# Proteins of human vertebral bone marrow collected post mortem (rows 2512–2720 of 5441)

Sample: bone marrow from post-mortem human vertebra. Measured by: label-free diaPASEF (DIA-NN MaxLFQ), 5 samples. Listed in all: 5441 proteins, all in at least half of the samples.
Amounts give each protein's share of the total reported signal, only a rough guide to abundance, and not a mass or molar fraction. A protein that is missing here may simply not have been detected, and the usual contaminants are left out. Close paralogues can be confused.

| symbol | protein | share (ppm) |
| --- | --- | --- |
| EPN1 | Epsin-1 | 64 |
| NME3 | Nucleoside diphosphate kinase 3 | 64 |
| SP3 | Transcription factor Sp3 | 64 |
| BUD31 | Protein BUD31 homolog | 64 |
| RECQL | ATP-dependent DNA helicase Q1 | 64 |
| USP32 | Ubiquitin carboxyl-terminal hydrolase 32 | 64 |
| SCYL1 | N-terminal kinase-like protein | 64 |
| RTCA | RNA 3'-terminal phosphate cyclase | 64 |
| GMIP | GEM-interacting protein | 64 |
| MGAT1 | Alpha-1,3-mannosyl-glycoprotein 2-beta-N-acetylglucosaminyltransferase | 64 |
| SH3GLB1 | Endophilin-B1 | 64 |
| ARAF | Serine/threonine-protein kinase A-Raf | 64 |
| KAT7 | Histone acetyltransferase KAT7 | 64 |
| ZFAND1 | AN1-type zinc finger protein 1 | 64 |
| NOB1 | RNA-binding protein NOB1 | 64 |
| RASSF5 | Ras association domain-containing protein 5 | 64 |
| INPP5K | Inositol polyphosphate 5-phosphatase K | 64 |
| UBLCP1 | Ubiquitin-like domain-containing CTD phosphatase 1 | 64 |
| NLRX1 | NLR family member X1 | 64 |
| TBRG4 | FAST kinase domain-containing protein 4 | 64 |
| TKFC | Triokinase/FMN cyclase | 64 |
| CDC34 | Ubiquitin-conjugating enzyme E2 R1 | 64 |
| FUBP1 | Far upstream element-binding protein 1 | 64 |
| DENND4A | C-myc promoter-binding protein | 64 |
| CRAT | Carnitine O-acetyltransferase | 64 |
| NUP107 | Nuclear pore complex protein Nup107 | 64 |
| SIRPA | Tyrosine-protein phosphatase non-receptor type substrate 1 | 63 |
| TBXAS1 | Thromboxane-A synthase | 63 |
| ATG16L1 | Autophagy-related protein 16-1 | 63 |
| SHOC2 | Leucine-rich repeat protein SHOC-2 | 63 |
| TASOR | Protein TASOR | 63 |
| EHD4 | EH domain-containing protein 4 | 63 |
| GLE1 | mRNA export factor GLE1 | 63 |
| INTS7 | Integrator complex subunit 7 | 63 |
| ITGA1 | Integrin alpha-1 | 63 |
| CAMK1 | Calcium/calmodulin-dependent protein kinase type 1 | 63 |
| RBBP5 | Retinoblastoma-binding protein 5 | 63 |
| EML3 | Echinoderm microtubule-associated protein-like 3 | 63 |
| SCRIB | Protein scribble homolog | 63 |
| PECAM1 | Platelet endothelial cell adhesion molecule | 63 |
| DDX47 | Probable ATP-dependent RNA helicase DDX47 | 63 |
| NIT2 | Omega-amidase NIT2 | 63 |
| SUCLG2 | Succinate--CoA ligase [GDP-forming] subunit beta, mitochondrial | 63 |
| CCDC22 | Coiled-coil domain-containing protein 22 | 63 |
| PZP | Pregnancy zone protein | 63 |
| PIK3R1 | Phosphatidylinositol 3-kinase regulatory subunit alpha | 63 |
| INTS3 | Integrator complex subunit 3 | 63 |
| CRACR2A | EF-hand calcium-binding domain-containing protein 4B | 63 |
| UCHL5 | Ubiquitin carboxyl-terminal hydrolase isozyme L5 | 63 |
| CDC40 | Pre-mRNA-processing factor 17 | 63 |
| SWAP70 | Switch-associated protein 70 | 63 |
| ARMC1 | Armadillo repeat-containing protein 1 | 63 |
| HDHD3 | Haloacid dehalogenase-like hydrolase domain-containing protein 3 | 62 |
| NEK7 | Serine/threonine-protein kinase Nek7 | 62 |
| WDR13 | WD repeat-containing protein 13 | 62 |
| DOCK10 | Dedicator of cytokinesis protein 10 | 62 |
| POLR2E | DNA-directed RNA polymerases I, II, and III subunit RPABC1 | 62 |
| IKBIP | Inhibitor of nuclear factor kappa-B kinase-interacting protein | 62 |
| RBM28 | RNA-binding protein 28 | 62 |
| DPH1 | 2-(3-amino-3-carboxypropyl)histidine synthase subunit 1 | 62 |
| TRMT2A | tRNA (uracil-5-)-methyltransferase homolog A | 62 |
| SF3A2 | Splicing factor 3A subunit 2 | 62 |
| MRPS6 | Small ribosomal subunit protein bS6m | 62 |
| FMOD | Fibromodulin | 62 |
| ACSL4 | Long-chain-fatty-acid--CoA ligase 4 | 62 |
| ECPAS | Proteasome adapter and scaffold protein ECM29 | 62 |
| LYAR | Cell growth-regulating nucleolar protein | 62 |
| ATP5ME | ATP synthase F(0) complex subunit e, mitochondrial | 62 |
| COPS3 | COP9 signalosome complex subunit 3 | 62 |
| STARD3 | StAR-related lipid transfer protein 3 | 62 |
| DDX19A | ATP-dependent RNA helicase DDX19A | 62 |
| CASQ1 | Calsequestrin-1 | 62 |
| PCIF1 | mRNA (2'-O-methyladenosine-N(6)-)-methyltransferase | 62 |
| SON | Protein SON | 62 |
| QRICH1 | Transcriptional regulator QRICH1 | 62 |
| IGHV2-70D | Immunoglobulin heavy variable 2-70D | 62 |
| CDC23 | Cell division cycle protein 23 homolog | 62 |
| SNX8 | Sorting nexin-8 | 62 |
| TPD52L2 | Tumor protein D54 | 62 |
| METTL13 | eEF1A lysine and N-terminal methyltransferase | 62 |
| SDAD1 | Protein SDA1 homolog | 62 |
| ITGB4 | Integrin beta-4 | 62 |
| PPIL2 | RING-type E3 ubiquitin-protein ligase PPIL2 | 62 |
| PWP2 | Periodic tryptophan protein 2 homolog | 62 |
| TRADD | Tumor necrosis factor receptor type 1-associated DEATH domain protein | 62 |
| GCC2 | GRIP and coiled-coil domain-containing protein 2 | 62 |
| AIDA | Axin interactor, dorsalization-associated protein | 62 |
| PREP | Prolyl endopeptidase | 62 |
| IGFBP3 | Insulin-like growth factor-binding protein 3 | 61 |
| ATP2A2 | Sarcoplasmic/endoplasmic reticulum calcium ATPase 2 | 61 |
| CCNK | Cyclin-K | 61 |
| SSBP2/SSBP3 | Single-stranded DNA-binding protein 2 | 61 |
| SNX20 | Sorting nexin-20 | 61 |
| BCKDHA | 2-oxoisovalerate dehydrogenase subunit alpha, mitochondrial | 61 |
| ASNS | Asparagine synthetase [glutamine-hydrolyzing] | 61 |
| STK38 | Serine/threonine-protein kinase 38 | 61 |
| GNAQ | Guanine nucleotide-binding protein G(q) subunit alpha | 61 |
| EXOSC7 | Exosome complex component RRP42 | 61 |
| NDUFAF3 | NADH dehydrogenase [ubiquinone] 1 alpha subcomplex assembly factor 3 | 61 |
| CHMP3 | Charged multivesicular body protein 3 | 61 |
| SPART | Spartin | 61 |
| CDC37 | Hsp90 co-chaperone Cdc37 | 61 |
| MAX | Protein max | 61 |
| PDP1 | [Pyruvate dehydrogenase [acetyl-transferring]]-phosphatase 1, mitochondrial | 61 |
| WIPI2 | WD repeat domain phosphoinositide-interacting protein 2 | 61 |
| SAFB2 | Scaffold attachment factor B2 | 61 |
| ERGIC3 | Endoplasmic reticulum-Golgi intermediate compartment protein 3 | 61 |
| PTPN12 | Tyrosine-protein phosphatase non-receptor type 12 | 61 |
| HSD17B12 | Very-long-chain 3-oxoacyl-CoA reductase | 61 |
| MRPL13 | Large ribosomal subunit protein uL13m | 61 |
| STRN4 | Striatin-4 | 61 |
| DDAH2 | Putative hydrolase DDAH2 | 61 |
| TMEM167A | Protein kish-A | 61 |
| RANBP3 | Ran-binding protein 3 | 61 |
| ANKRD13A | Ankyrin repeat domain-containing protein 13A | 61 |
| DDX6 | Probable ATP-dependent RNA helicase DDX6 | 61 |
| IGF2BP2 | Insulin-like growth factor 2 mRNA-binding protein 2 | 61 |
| MORC3 | MORC family CW-type zinc finger protein 3 | 61 |
| TANC2 | Protein TANC2 | 61 |
| CEMIP2 | Cell surface hyaluronidase CEMIP2 | 61 |
| MRPS27 | Small ribosomal subunit protein mS27 | 61 |
| NDUFA12 | NADH dehydrogenase [ubiquinone] 1 alpha subcomplex subunit 12 | 61 |
| KBTBD11 | Kelch repeat and BTB domain-containing protein 11 | 61 |
| CENPB | Major centromere autoantigen B | 61 |
| SKAP2 | Src kinase-associated phosphoprotein 2 | 61 |
| PLD1 | Phospholipase D1 | 61 |
| PSMB7 | Proteasome subunit beta type-7 | 61 |
| PGM2L1 | Glucose 1,6-bisphosphate synthase | 60 |
| AURKB | Aurora kinase B | 60 |
| SCAMP2 | Secretory carrier-associated membrane protein 2 | 60 |
| ALG2 | Alpha-1,3/1,6-mannosyltransferase ALG2 | 60 |
| DNPH1 | 5-hydroxymethyl-dUMP N-hydrolase | 60 |
| WASF2 | Actin-binding protein WASF2 | 60 |
| CCDC90B | Coiled-coil domain-containing protein 90B, mitochondrial | 60 |
| CCDC6 | Coiled-coil domain-containing protein 6 | 60 |
| ALDH1B1 | Aldehyde dehydrogenase X, mitochondrial | 60 |
| DHX37 | Probable ATP-dependent RNA helicase DHX37 | 60 |
| PPP1CA | Serine/threonine-protein phosphatase PP1-alpha catalytic subunit | 60 |
| SEPTIN1 | Septin-1 | 60 |
| KDM2A | Lysine-specific demethylase 2A | 60 |
| COPS7A | COP9 signalosome complex subunit 7a | 60 |
| NADSYN1 | Glutamine-dependent NAD(+) synthetase | 60 |
| TAF1 | Transcription initiation factor TFIID subunit 1 | 60 |
| FIBP | Acidic fibroblast growth factor intracellular-binding protein | 60 |
| LYRM7 | Complex III assembly factor LYRM7 | 60 |
| CD44 | CD44 antigen | 60 |
| CDC42BPA | Serine/threonine-protein kinase MRCK alpha | 60 |
| CENPF | Centromere protein F | 60 |
| YLPM1 | YLP motif-containing protein 1 | 60 |
| PPP1R8 | Nuclear inhibitor of protein phosphatase 1 | 60 |
| PPP2R5D | Serine/threonine-protein phosphatase 2A 56 kDa regulatory subunit delta isoform | 60 |
| STK25/STK26/STK24 | Serine/threonine-protein kinase 25 | 60 |
| MGAM | Maltase-glucoamylase | 60 |
| ERC1 | ELKS/Rab6-interacting/CAST family member 1 | 60 |
| ACADSB | Short/branched chain specific acyl-CoA dehydrogenase, mitochondrial | 60 |
| PARP9 | Protein mono-ADP-ribosyltransferase PARP9 | 60 |
| ASF1A | Histone chaperone ASF1A | 60 |
| MTOR | Serine/threonine-protein kinase mTOR | 60 |
| CRYAB | Alpha-crystallin B chain | 60 |
| ASL | Argininosuccinate lyase | 60 |
| AFG2B | ATPase family gene 2 protein homolog B | 60 |
| ADSL | Adenylosuccinate lyase | 60 |
| SEC24A | Protein transport protein Sec24A | 60 |
| ADPGK | ADP-dependent glucokinase | 60 |
| APP | Amyloid-beta precursor protein | 60 |
| COG5 | Conserved oligomeric Golgi complex subunit 5 | 60 |
| PSD4 | PH and SEC7 domain-containing protein 4 | 60 |
| ROCK1 | Rho-associated protein kinase 1 | 60 |
| DNAJC3 | DnaJ homolog subfamily C member 3 | 60 |
| PPM1F | Protein phosphatase 1F | 60 |
| CUTA | Protein CutA | 59 |
| NDUFA8 | NADH dehydrogenase [ubiquinone] 1 alpha subcomplex subunit 8 | 59 |
| TRIP13 | Pachytene checkpoint protein 2 homolog | 59 |
| LACTB | Serine beta-lactamase-like protein LACTB, mitochondrial | 59 |
| EVL | Ena/VASP-like protein | 59 |
| IPO4 | Importin-4 | 59 |
| SCARB2 | Lysosome membrane protein 2 | 59 |
| RRP1B | Ribosomal RNA processing protein 1 homolog B | 59 |
| GM2A | Ganglioside GM2 activator | 59 |
| NOP9 | Nucleolar protein 9 | 59 |
| TM9SF2 | Transmembrane 9 superfamily member 2 | 59 |
| NUP160 | Nuclear pore complex protein Nup160 | 59 |
| CHD1L | Chromodomain-helicase-DNA-binding protein 1-like | 59 |
| PRPSAP2 | Phosphoribosyl pyrophosphate synthase-associated protein 2 | 59 |
| UBE2Q1 | Ubiquitin-conjugating enzyme E2 Q1 | 59 |
| POLE | DNA polymerase epsilon catalytic subunit A | 59 |
| AARS2 | Alanine--tRNA ligase, mitochondrial | 59 |
| MRPL4 | Large ribosomal subunit protein uL4m | 59 |
| ZC3H15 | Zinc finger CCCH domain-containing protein 15 | 59 |
| PRKD2 | Serine/threonine-protein kinase D2 | 59 |
| MAPRE2 | Microtubule-associated protein RP/EB family member 2 | 59 |
| ESCO2 | N-acetyltransferase ESCO2 | 59 |
| DGKZ | Diacylglycerol kinase zeta | 59 |
| SUPT16H | FACT complex subunit SPT16 | 59 |
| IGHG3 | Immunoglobulin heavy constant gamma 3 | 59 |
| THEMIS2 | Protein THEMIS2 | 59 |
| PDS5B | Sister chromatid cohesion protein PDS5 homolog B | 59 |
| FUS/TAF15 | RNA-binding protein FUS | 59 |
| APLP2 | Amyloid beta precursor like protein 2 | 59 |
| ALDH5A1 | Succinate-semialdehyde dehydrogenase, mitochondrial | 59 |
| RNASEL | 2-5A-dependent ribonuclease | 59 |
| CLP1 | Polyribonucleotide 5'-hydroxyl-kinase Clp1 | 59 |
| PSAT1 | Phosphoserine aminotransferase | 59 |
| SH3GL1 | Endophilin-A2 | 59 |
| MRPS16 | Small ribosomal subunit protein bS16m | 59 |
| KIT | Mast/stem cell growth factor receptor Kit | 58 |
| SLC7A1 | High affinity cationic amino acid transporter 1 | 58 |
| DAAM1 | Disheveled-associated activator of morphogenesis 1 | 58 |
| RGCC | Regulator of cell cycle RGCC | 58 |